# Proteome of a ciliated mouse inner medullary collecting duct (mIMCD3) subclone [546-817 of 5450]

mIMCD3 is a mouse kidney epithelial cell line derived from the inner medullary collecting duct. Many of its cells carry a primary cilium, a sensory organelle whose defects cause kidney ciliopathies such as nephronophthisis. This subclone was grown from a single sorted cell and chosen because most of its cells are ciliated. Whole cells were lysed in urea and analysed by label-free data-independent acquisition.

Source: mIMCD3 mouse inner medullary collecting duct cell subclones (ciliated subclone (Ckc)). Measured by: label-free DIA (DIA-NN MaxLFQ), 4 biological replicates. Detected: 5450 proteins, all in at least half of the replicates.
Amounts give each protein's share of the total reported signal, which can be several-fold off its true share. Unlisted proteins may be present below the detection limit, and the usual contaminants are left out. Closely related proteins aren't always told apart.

546. Acadm, Medium-chain specific acyl-CoA dehydrogenase, mitochondrial [P45952] — 0.03%
547. Pfdn2, Prefoldin subunit 2 [O70591] — 0.03%
548. Pqbp1, Polyglutamine-binding protein 1 [Q91VJ5] — 0.03%
549. Lima1, LIM domain and actin-binding protein 1 [Q9ERG0] — 0.03%
550. Nup155, Nuclear pore complex protein Nup155 [Q99P88] — 0.03%
551. Srm, Spermidine synthase [Q64674] — 0.03%
552. Colgalt1, Procollagen galactosyltransferase 1 [Q8K297] — 0.03%
553. Psme3, Proteasome activator complex subunit 3 [P61290] — 0.03%
554. Pdha1, Pyruvate dehydrogenase E1 component subunit alpha, somatic form, mitochondrial [P35486] — 0.03%
555. Ctsa, Lysosomal protective protein [P16675] — 0.03%
556. Rbbp4, Histone-binding protein RBBP4 [Q60972] — 0.03%
557. Ppp1ca, Serine/threonine-protein phosphatase PP1-alpha catalytic subunit [P62137] — 0.03%
558. Sod2, Superoxide dismutase [Mn], mitochondrial [P09671] — 0.029%
559. Ssrp1, FACT complex subunit SSRP1 [Q08943] — 0.029%
560. Akap12, A-kinase anchor protein 12 [Q9WTQ5] — 0.029%
561. Npm3, Nucleoplasmin-3 [Q9CPP0] — 0.029%
562. Tmed4, Transmembrane emp24 domain-containing protein 4 [Q8R1V4] — 0.029%
563. Rnh1, Ribonuclease inhibitor [Q91VI7] — 0.029%
564. Set, Protein SET [Q9EQU5] — 0.029%
565. Hdlbp, Vigilin [Q8VDJ3] — 0.029%
566. Cat, Catalase [P24270] — 0.029%
567. Slc2a1, Solute carrier family 2, facilitated glucose transporter member 1 [P17809] — 0.029%
568. Lsm8, U6 snRNA-associated Sm-like protein LSm8 [Q6ZWM4] — 0.029%
569. Fdps, Farnesyl pyrophosphate synthase [Q920E5] — 0.029%
570. Tmed9, Transmembrane emp24 domain-containing protein 9 [Q99KF1] — 0.029%
571. Actbl2, Beta-actin-like protein 2 [Q8BFZ3] — 0.029%
572. Clta, Clathrin light chain A [O08585] — 0.029%
573. Cyfip1, Cytoplasmic FMR1-interacting protein 1 [Q7TMB8] — 0.029%
574. H2bc21, Histone H2B type 2-E [Q64524] — 0.029%
575. Upf1, Regulator of nonsense transcripts 1 [Q9EPU0] — 0.029%
576. Impa1, Inositol monophosphatase 1 [O55023] — 0.029%
577. Eif3f, Eukaryotic translation initiation factor 3 subunit F [Q9DCH4] — 0.029%
578. Ctnna1, Catenin alpha-1 [P26231] — 0.029%
579. Phf5a, PHD finger-like domain-containing protein 5A [P83870] — 0.029%
580. Cad, Multifunctional protein CAD [B2RQC6] — 0.029%
581. Psmd2, 26S proteasome non-ATPase regulatory subunit 2 [Q8VDM4] — 0.029%
582. Ppp2cb, Serine/threonine-protein phosphatase 2A catalytic subunit beta isoform [P62715] — 0.028%
583. Cfl2, Cofilin-2 [P45591] — 0.028%
584. Hnrnpul2, Heterogeneous nuclear ribonucleoprotein U-like protein 2 [Q00PI9] — 0.028%
585. Ubl5, Ubiquitin-like protein 5 [Q9EPV8] — 0.028%
586. Nudt21, Cleavage and polyadenylation specificity factor subunit 5 [Q9CQF3] — 0.028%
587. Atox1, Copper transport protein ATOX1 [O08997] — 0.028%
588. Srrm1, Serine/arginine repetitive matrix protein 1 [Q52KI8] — 0.028%
589. Ppid, Peptidyl-prolyl cis-trans isomerase D [Q9CR16] — 0.028%
590. Rab5c, Ras-related protein Rab-5C [P35278] — 0.028%
591. Ppm1g, Protein phosphatase 1G [Q61074] — 0.028%
592. Cldn3, Claudin-3 [Q9Z0G9] — 0.028%
593. Ube2d3, Ubiquitin-conjugating enzyme E2 D3 [P61079] — 0.028%
594. Vps29, Vacuolar protein sorting-associated protein 29 [Q9QZ88] — 0.028%
595. Rfc2, Replication factor C subunit 2 [Q9WUK4] — 0.028%
596. Adh5, Alcohol dehydrogenase class-3 [P28474] — 0.028%
597. Tmem11, Transmembrane protein 11, mitochondrial [Q8BK08] — 0.028%
598. Cbr1, Carbonyl reductase [NADPH] 1 [P48758] — 0.028%
599. Pttg1ip, Pituitary tumor-transforming gene 1 protein-interacting protein [Q8R143] — 0.028%
600. Sdha, Succinate dehydrogenase [ubiquinone] flavoprotein subunit, mitochondrial [Q8K2B3] — 0.028%
601. Ppil1, Peptidyl-prolyl cis-trans isomerase-like 1 [Q9D0W5] — 0.028%
602. Psma3, Proteasome subunit alpha type-3 [O70435] — 0.028%
603. Tmsb10, Thymosin beta-10 [Q6ZWY8] — 0.028%
604. Hadh, Hydroxyacyl-coenzyme A dehydrogenase, mitochondrial [Q61425] — 0.027%
605. Gnb1, Guanine nucleotide-binding protein G(I)/G(S)/G(T) subunit beta-1 [P62874] — 0.027%
606. Actl6a, Actin-like protein 6A [Q9Z2N8] — 0.027%
607. Iars2, Isoleucine--tRNA ligase, mitochondrial [Q8BIJ6] — 0.027%
608. Hk2, Hexokinase-2 [O08528] — 0.027%
609. Sf3a2, Splicing factor 3A subunit 2 [Q62203] — 0.027%
610. Eppk1, Epiplakin [Q8R0W0] — 0.027%
611. Eif3h, Eukaryotic translation initiation factor 3 subunit H [Q91WK2] — 0.027%
612. Skp1, S-phase kinase-associated protein 1 [Q9WTX5] — 0.027%
613. Naca, Nascent polypeptide-associated complex subunit alpha, muscle-specific form [P70670] — 0.027%
614. Echs1, Enoyl-CoA hydratase, mitochondrial [Q8BH95] — 0.027%
615. Rpl35, Large ribosomal subunit protein uL29 [Q6ZWV7] — 0.027%
616. Clpp, ATP-dependent Clp protease proteolytic subunit, mitochondrial [O88696] — 0.027%
617. Ube2l3, Ubiquitin-conjugating enzyme E2 L3 [P68037] — 0.027%
618. Dab2, Disabled homolog 2 [P98078] — 0.027%
619. Prmt1, Protein arginine N-methyltransferase 1 [Q9JIF0] — 0.027%
620. Kpna4, Importin subunit alpha-3 [O35343] — 0.027%
621. Sri, Sorcin [Q6P069] — 0.027%
622. Gorasp2, Golgi reassembly-stacking protein 2 [Q99JX3] — 0.027%
623. Atxn2l, Ataxin-2-like protein [Q7TQH0] — 0.027%
624. Sart3, Spliceosome associated factor 3, U4/U6 recycling protein [Q9JLI8] — 0.027%
625. Gsr, Glutathione reductase, mitochondrial [P47791] — 0.026%
626. Snx3, Sorting nexin-3 [O70492] — 0.026%
627. Sf3b1, Splicing factor 3B subunit 1 [Q99NB9] — 0.026%
628. Umps, Uridine 5'-monophosphate synthase [P13439] — 0.026%
629. Dek, Protein DEK [Q7TNV0] — 0.026%
630. Nsfl1c, NSFL1 cofactor p47 [Q9CZ44] — 0.026%
631. Sf3a3, Splicing factor 3A subunit 3 [Q9D554] — 0.026%
632. Psmc3, 26S proteasome regulatory subunit 6A [O88685] — 0.026%
633. Pmpcb, Mitochondrial-processing peptidase subunit beta [Q9CXT8] — 0.026%
634. Ppl, Periplakin [Q9R269] — 0.026%
635. Cgn, Cingulin [P59242] — 0.026%
636. Atp6v1a, V-type proton ATPase catalytic subunit A [P50516] — 0.026%
637. Ddah1, N(G),N(G)-dimethylarginine dimethylaminohydrolase 1 [Q9CWS0] — 0.026%
638. Lin7c, Protein lin-7 homolog C [O88952] — 0.026%
639. Mrpl12, Large ribosomal subunit protein bL12m [Q9DB15] — 0.025%
640. Hnrnpdl, Heterogeneous nuclear ribonucleoprotein D-like [Q9Z130] — 0.025%
641. Dpp3, Dipeptidyl peptidase 3 [Q99KK7] — 0.025%
642. Tp53, Cellular tumor antigen p53 [P02340] — 0.025%
643. Niban1, Protein Niban 1 [Q3UW53] — 0.025%
644. Nras, GTPase NRas [P08556] — 0.025%
645. Pnn, Pinin [O35691] — 0.025%
646. Sgta, Small glutamine-rich tetratricopeptide repeat-containing protein alpha [Q8BJU0] — 0.025%
647. Tnpo1, Transportin-1 [Q8BFY9] — 0.025%
648. Tbca, Tubulin-specific chaperone A [P48428] — 0.025%
649. Smarcc1, SWI/SNF complex subunit SMARCC1 [P97496] — 0.025%
650. Lonp1, Lon protease homolog, mitochondrial [Q8CGK3] — 0.025%
651. Zc3hav1, Zinc finger CCCH-type antiviral protein 1 [Q3UPF5] — 0.025%
652. Dnajb11, DnaJ homolog subfamily B member 11 [Q99KV1] — 0.025%
653. Rpl13a, Large ribosomal subunit protein uL13 [P19253] — 0.025%
654. Hadha, Trifunctional enzyme subunit alpha, mitochondrial [Q8BMS1] — 0.025%
655. Bcam, Basal cell adhesion molecule [Q9R069] — 0.025%
656. Atp5pb, ATP synthase peripheral stalk subunit b, mitochondrial [Q9CQQ7] — 0.025%
657. Xpo1, Exportin-1 [Q6P5F9] — 0.025%
658. Hars1, Histidine--tRNA ligase, cytoplasmic [Q61035] — 0.025%
659. Aldh2, Aldehyde dehydrogenase, mitochondrial [P47738] — 0.025%
660. Plod3, Multifunctional procollagen lysine hydroxylase and glycosyltransferase LH3 [Q9R0E1] — 0.025%
661. Ak3, GTP:AMP phosphotransferase AK3, mitochondrial [Q9WTP7] — 0.025%
662. Ppa2, Inorganic pyrophosphatase 2, mitochondrial [Q91VM9] — 0.025%
663. Snrnp200, U5 small nuclear ribonucleoprotein 200 kDa helicase [Q6P4T2] — 0.025%
664. Cox7a2, Cytochrome c oxidase subunit 7A2, mitochondrial [P48771] — 0.024%
665. Luc7l2, Putative RNA-binding protein Luc7-like 2 [Q7TNC4] — 0.024%
666. Alyref, THO complex subunit 4 [O08583] — 0.024%
667. Qars1, Glutamine--tRNA ligase [Q8BML9] — 0.024%
668. Snrnp70, U1 small nuclear ribonucleoprotein 70 kDa [Q62376] — 0.024%
669. Copb2, Coatomer subunit beta' [O55029] — 0.024%
670. Psmd5, 26S proteasome non-ATPase regulatory subunit 5 [Q8BJY1] — 0.024%
671. Aldh7a1, Alpha-aminoadipic semialdehyde dehydrogenase [Q9DBF1] — 0.024%
672. Txnrd1, Thioredoxin reductase 1, cytoplasmic [Q9JMH6] — 0.024%
673. Ppp1r12a, Protein phosphatase 1 regulatory subunit 12A [Q9DBR7] — 0.024%
674. Rab1b, Ras-related protein Rab-1B [Q9D1G1] — 0.024%
675. Emc8, ER membrane protein complex subunit 8 [O70378] — 0.024%
676. Raver1, Ribonucleoprotein PTB-binding 1 [Q9CW46] — 0.024%
677. Ccar1, Cell division cycle and apoptosis regulator protein 1 [Q8CH18] — 0.024%
678. Mcm5, DNA replication licensing factor MCM5 [P49718] — 0.024%
679. Ddx21, Nucleolar RNA helicase 2 [Q9JIK5] — 0.024%
680. Ctsb, Cathepsin B [P10605] — 0.024%
681. Immt, MICOS complex subunit Mic60 [Q8CAQ8] — 0.024%
682. Fkbp9, Peptidyl-prolyl cis-trans isomerase FKBP9 [Q9Z247] — 0.024%
683. Mars1, Methionine--tRNA ligase, cytoplasmic [Q68FL6] — 0.023%
684. Fus, RNA-binding protein FUS [P56959] — 0.023%
685. Myh10, Myosin-10 [Q61879] — 0.023%
686. Myof, Myoferlin [Q69ZN7] — 0.023%
687. Cxadr, Coxsackievirus and adenovirus receptor homolog [P97792] — 0.023%
688. Septin11, Septin-11 [Q8C1B7] — 0.023%
689. Ap1b1, AP-1 complex subunit beta-1 [O35643] — 0.023%
690. Rps15, Small ribosomal subunit protein uS19 [P62843] — 0.023%
691. U2surp, U2 snRNP-associated SURP motif-containing protein [Q6NV83] — 0.023%
692. Gpi, Glucose-6-phosphate isomerase [P06745] — 0.023%
693. Abcf2, ATP-binding cassette sub-family F member 2 [Q99LE6] — 0.023%
694. Gmps, GMP synthase [glutamine-hydrolyzing] [Q3THK7] — 0.023%
695. Zranb2, Zinc finger Ran-binding domain-containing protein 2 [Q9R020] — 0.023%
696. Rpl9, Large ribosomal subunit protein uL6 [P51410] — 0.023%
697. Psmd1, 26S proteasome non-ATPase regulatory subunit 1 [Q3TXS7] — 0.023%
698. Acot13, Acyl-coenzyme A thioesterase 13 [Q9CQR4] — 0.023%
699. Acbd5, Acyl-CoA-binding domain-containing protein 5 [Q5XG73] — 0.023%
700. Pgam5, Serine/threonine-protein phosphatase PGAM5, mitochondrial [Q8BX10] — 0.023%
701. Tpr, Nucleoprotein TPR [F6ZDS4] — 0.023%
702. Safb, Scaffold attachment factor B1 [D3YXK2] — 0.023%
703. Src, Proto-oncogene tyrosine-protein kinase Src [P05480] — 0.023%
704. Arcn1, Coatomer subunit delta [Q5XJY5] — 0.023%
705. Tjp2, Tight junction protein 2 [Q9Z0U1] — 0.023%
706. Cyb5r3, NADH-cytochrome b5 reductase 3 [Q9DCN2] — 0.023%
707. Nomo1, BOS complex subunit NOMO1 [Q6GQT9] — 0.023%
708. Eif5, Eukaryotic translation initiation factor 5 [P59325] — 0.023%
709. Tpp2, Tripeptidyl-peptidase 2 [Q64514] — 0.023%
710. Psmb2, Proteasome subunit beta type-2 [Q9R1P3] — 0.023%
711. Gng12, Guanine nucleotide-binding protein G(I)/G(S)/G(O) subunit gamma-12 [Q9DAS9] — 0.023%
712. Ube2m, NEDD8-conjugating enzyme Ubc12 [P61082] — 0.023%
713. Jup, Junction plakoglobin [Q02257] — 0.023%
714. Dsg2, Desmoglein-2 [O55111] — 0.023%
715. Dctn2, Dynactin subunit 2 [Q99KJ8] — 0.023%
716. Ugdh, UDP-glucose 6-dehydrogenase [O70475] — 0.023%
717. Rbm8a, RNA-binding protein 8A [Q9CWZ3] — 0.023%
718. Snu13, NHP2-like protein 1 [Q9D0T1] — 0.023%
719. Ap2a2, AP-2 complex subunit alpha-2 [P17427] — 0.023%
720. Atp6v0d1, V-type proton ATPase subunit d 1 [P51863] — 0.023%
721. Txndc5, Thioredoxin domain-containing protein 5 [Q91W90] — 0.022%
722. Uggt1, UDP-glucose:glycoprotein glucosyltransferase 1 [Q6P5E4] — 0.022%
723. Apex1, DNA repair nuclease/redox regulator APEX1 [P28352] — 0.022%
724. Kpna2, Importin subunit alpha-1 [P52293] — 0.022%
725. Nars1, Asparagine--tRNA ligase, cytoplasmic [Q8BP47] — 0.022%
726. Ipo7, Importin-7 [Q9EPL8] — 0.022%
727. Cand1, Cullin-associated NEDD8-dissociated protein 1 [Q6ZQ38] — 0.022%
728. Cndp2, Cytosolic non-specific dipeptidase [Q9D1A2] — 0.022%
729. Mtrex, Exosome RNA helicase MTR4 [Q9CZU3] — 0.022%
730. Yes1, Tyrosine-protein kinase Yes [Q04736] — 0.022%
731. Vars1, Valine--tRNA ligase [Q9Z1Q9] — 0.022%
732. H6pd, GDH/6PGL endoplasmic bifunctional protein [Q8CFX1] — 0.022%
733. Rras, Ras-related protein R-Ras [P10833] — 0.022%
734. Wdr43, WD repeat-containing protein 43 [Q6ZQL4] — 0.022%
735. Tjp1, Tight junction protein 1 [P39447] — 0.022%
736. Pgd, 6-phosphogluconate dehydrogenase, decarboxylating [Q9DCD0] — 0.022%
737. Cd44, CD44 antigen [P15379] — 0.022%
738. Dstn, Destrin [Q9R0P5] — 0.022%
739. Hk1, Hexokinase-1 [P17710] — 0.022%
740. Nif3l1, NIF3-like protein 1 [Q9EQ80] — 0.022%
741. Psmd4, 26S proteasome non-ATPase regulatory subunit 4 [O35226] — 0.022%
742. Rbpms, RNA-binding protein with multiple splicing [Q9WVB0] — 0.022%
743. Ranbp2, E3 SUMO-protein ligase RanBP2 [Q9ERU9] — 0.022%
744. Npr3, Atrial natriuretic peptide receptor 3 [P70180] — 0.022%
745. Nherf1, Na(+)/H(+) exchange regulatory cofactor NHE-RF1 [P70441] — 0.022%
746. Nudc, Nuclear migration protein nudC [O35685] — 0.022%
747. Lman1, Protein ERGIC-53 [Q9D0F3] — 0.022%
748. Cnn2, Calponin-2 [Q08093] — 0.022%
749. Vdac3, Non-selective voltage-gated ion channel VDAC3 [Q60931] — 0.022%
750. Asah1, Acid ceramidase [Q9WV54] — 0.022%
751. Mad2l1, Mitotic spindle assembly checkpoint protein MAD2A [Q9Z1B5] — 0.022%
752. Bst1, ADP-ribosyl cyclase/cyclic ADP-ribose hydrolase 2 [Q64277] — 0.021%
753. Mapk14, Mitogen-activated protein kinase 14 [P47811] — 0.021%
754. Pak2, Serine/threonine-protein kinase PAK 2 [Q8CIN4] — 0.021%
755. Ddah2, Putative hydrolase DDAH2 [Q99LD8] — 0.021%
756. Mesd, LRP chaperone MESD [Q9ERE7] — 0.021%
757. Cbx3, Chromobox protein homolog 3 [P23198] — 0.021%
758. Ivd, Isovaleryl-CoA dehydrogenase, mitochondrial [Q9JHI5] — 0.021%
759. Pafah1b3, Platelet-activating factor acetylhydrolase IB subunit alpha1 [Q61205] — 0.021%
760. Pdxdc1, Pyridoxal-dependent decarboxylase domain-containing protein 1 [Q99K01] — 0.021%
761. Prpf40a, Pre-mRNA-processing factor 40 homolog A [Q9R1C7] — 0.021%
762. Smchd1, Structural maintenance of chromosomes flexible hinge domain-containing protein 1 [Q6P5D8] — 0.021%
763. Psmb7, Proteasome subunit beta type-7 [P70195] — 0.021%
764. P4ha1, Prolyl 4-hydroxylase subunit alpha-1 [Q60715] — 0.021%
765. Cnpy2, Protein canopy homolog 2 [Q9QXT0] — 0.021%
766. Ola1, Obg-like ATPase 1 [Q9CZ30] — 0.021%
767. Acaa2, 3-ketoacyl-CoA thiolase, mitochondrial [Q8BWT1] — 0.021%
768. Lsm4, U6 snRNA-associated Sm-like protein LSm4 [Q9QXA5] — 0.021%
769. Eif5b, Eukaryotic translation initiation factor 5B [Q05D44] — 0.021%
770. Tpt1, Translationally-controlled tumor protein [P63028] — 0.021%
771. Psmd8, 26S proteasome non-ATPase regulatory subunit 8 [Q9CX56] — 0.021%
772. Uchl5, Ubiquitin carboxyl-terminal hydrolase isozyme L5 [Q9WUP7] — 0.021%
773. Erp44, Endoplasmic reticulum resident protein 44 [Q9D1Q6] — 0.021%
774. Pdlim5, PDZ and LIM domain protein 5 [Q8CI51] — 0.021%
775. Adss2, Adenylosuccinate synthetase isozyme 2 [P46664] — 0.021%
776. Pdlim1, PDZ and LIM domain protein 1 [O70400] — 0.021%
777. Timm8b, Mitochondrial import inner membrane translocase subunit Tim8 B [P62077] — 0.021%
778. Qki, KH domain-containing RNA-binding protein QKI [Q9QYS9] — 0.021%
779. Lmnb2, Lamin-B2 [P21619] — 0.021%
780. Slc7a5, Large neutral amino acids transporter small subunit 1 [Q9Z127] — 0.021%
781. Nucb1, Nucleobindin-1 [Q02819] — 0.021%
782. Slc25a24, Mitochondrial adenyl nucleotide antiporter SLC25A24 [Q8BMD8] — 0.021%
783. Tcerg1, Transcription elongation regulator 1 [Q8CGF7] — 0.021%
784. Nop2, 28S rRNA (cytosine-C(5))-methyltransferase [Q922K7] — 0.021%
785. Nup133, Nuclear pore complex protein Nup133 [Q8R0G9] — 0.021%
786. Cox5a, Cytochrome c oxidase subunit 5A, mitochondrial [P12787] — 0.02%
787. Cd151, CD151 antigen [O35566] — 0.02%
788. Phpt1, 14 kDa phosphohistidine phosphatase [Q9DAK9] — 0.02%
789. Gps1, COP9 signalosome complex subunit 1 [Q99LD4] — 0.02%
790. Khdrbs1, KH domain-containing, RNA-binding, signal transduction-associated protein 1 [Q60749] — 0.02%
791. Rpn1, Dolichyl-diphosphooligosaccharide--protein glycosyltransferase subunit 1 [Q91YQ5] — 0.02%
792. Palld, Palladin [Q9ET54] — 0.02%
793. Acadvl, Very long-chain specific acyl-CoA dehydrogenase, mitochondrial [P50544] — 0.02%
794. Gns, N-acetylglucosamine-6-sulfatase [Q8BFR4] — 0.02%
795. Arf5, ADP-ribosylation factor 5 [P84084] — 0.02%
796. Nme1, Nucleoside diphosphate kinase A [P15532] — 0.02%
797. Serpinb6, Serpin B6 [Q60854] — 0.02%
798. Timm8a1, Mitochondrial import inner membrane translocase subunit Tim8 A [Q9WVA2] — 0.02%
799. Map3k20, Mitogen-activated protein kinase kinase kinase 20 [Q9ESL4] — 0.02%
800. Cars1, Cysteine--tRNA ligase, cytoplasmic [Q9ER72] — 0.02%
801. Ufd1, Ubiquitin recognition factor in ER-associated degradation protein 1 [P70362] — 0.02%
802. Vamp8, Vesicle-associated membrane protein 8 [O70404] — 0.02%
803. Cdc37, Hsp90 co-chaperone Cdc37 [Q61081] — 0.02%
804. Ptk7, Inactive tyrosine-protein kinase 7 [Q8BKG3] — 0.02%
805. Cpsf7, Cleavage and polyadenylation specificity factor subunit 7 [Q8BTV2] — 0.02%
806. Mrps16, Small ribosomal subunit protein bS16m [Q9CPX7] — 0.02%
807. Ddx1, ATP-dependent RNA helicase DDX1 [Q91VR5] — 0.02%
808. Pfkl, ATP-dependent 6-phosphofructokinase, liver type [P12382] — 0.02%
809. Fkbp2, Peptidyl-prolyl cis-trans isomerase FKBP2 [P45878] — 0.02%
810. Fdxr, NADPH:adrenodoxin oxidoreductase, mitochondrial [Q61578] — 0.02%
811. Adar, Double-stranded RNA-specific adenosine deaminase [Q99MU3] — 0.019%
812. Tpm3, Tropomyosin alpha-3 chain [P21107] — 0.019%
813. Etf1, Eukaryotic peptide chain release factor subunit 1 [Q8BWY3] — 0.019%
814. Col4a1, Collagen alpha-1(IV) chain [P02463] — 0.019%
815. Pabpn1, Polyadenylate-binding protein 2 [Q8CCS6] — 0.019%
816. Prkci, Protein kinase C iota type [Q62074] — 0.019%
817. Polr2c, DNA-directed RNA polymerase II subunit RPB3 [P97760] — 0.019%